## Staphylococcus aureus murI, Glutamate racemase

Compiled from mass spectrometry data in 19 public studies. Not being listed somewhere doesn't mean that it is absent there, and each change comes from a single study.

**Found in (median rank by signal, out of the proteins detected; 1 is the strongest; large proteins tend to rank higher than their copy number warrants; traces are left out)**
* cultured cells  rank 630 of 1400 (18 studies, middle half 540 to 760)

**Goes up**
* ciprofloxacin-sensitive Staphylococcus aureus (strain NCTC 8325 background) | A549 cell infection environment vs TSB medium | 1.5x (n=3)
* Staphylococcus aureus USA300 Lac (JE2) cells | 6 µM L15 (5 h) vs DMSO | 2.7x (n=4)
* cells of Staphylococcus aureus USA300 LAC grown in TSB | 16 h vs 3 h of growth | 1.9x (n=4)
* Staphylococcus aureus JE2 (MRSA) cultures grown on agar | growth in milk vs growth on BHI | 2.1x (n=5)
* Staphylococcus aureus JE2 (MRSA) cultures grown on agar | growth in milk vs growth on bovine serum | 2.4x (n=5)

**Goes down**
* Staphylococcus aureus USA300 JE2 strains grown in Mueller-Hinton broth | monensin-resistant mutant 2 vs susceptible parent strain | 1.4x (n=2)
* Staphylococcus aureus USA300 JE2 strains grown in Mueller-Hinton broth | monensin-resistant mutant 3 vs susceptible parent strain | 1.6x (n=2)
* Staphylococcus aureus USA300 JE2 strains grown in Mueller-Hinton broth | monensin-resistant mutant 4 vs susceptible parent strain | 1.4x (n=2)